Arabidopsis thaliana UROS (Uroporphyrinogen-III synthase, chloroplastic)

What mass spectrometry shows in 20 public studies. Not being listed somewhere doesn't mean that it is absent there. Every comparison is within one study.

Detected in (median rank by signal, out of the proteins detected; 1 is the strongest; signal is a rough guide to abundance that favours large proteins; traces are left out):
whole plant [#2100 of 6500 (3 studies, 1100 to 3100)]
leaf [#1600 of 3100 (5 studies, 1300 to 1700)]
leaf epidermis [#1800 of 3700 (1 study)]
seedling [#2200 of 5100 (6 studies, 1800 to 3200)]
rosette [#2400 of 4600 (2 studies, 2000 to 2800)]
seed [#3100 of 7800 (1 study)]
shoot [#2600 of 4400 (3 studies, 1400 to 3000)]

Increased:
24 h white light vs 0 h (etiolated) — whole seedlings of Arabidopsis thaliana Col-0 grown 3 days in the dark — 2.3× (n=3)
48 h white light vs 0 h (etiolated) — whole seedlings of Arabidopsis thaliana Col-0 grown 3 days in the dark — 2.6× (n=3)
72 h white light vs 0 h (etiolated) — whole seedlings of Arabidopsis thaliana Col-0 grown 3 days in the dark — 2.5× (n=3)
96 h white light vs 0 h (etiolated) — whole seedlings of Arabidopsis thaliana Col-0 grown 3 days in the dark — 2.8× (n=3)

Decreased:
nitrogen starvation vs control with nitrogen — Arabidopsis thaliana Col-0 plants — 3.9× (n=4)
nitrogen starvation vs control with nitrogen, in atg5 knockout — Arabidopsis thaliana plants — 4× (n=4)
nitrogen starvation vs control with nitrogen, in atg7 knockout — Arabidopsis thaliana plants — 4.5× (n=4)
nitrogen starvation vs control with nitrogen, in atg8 nine-gene mutant — Arabidopsis thaliana plants — 3.2× (n=4)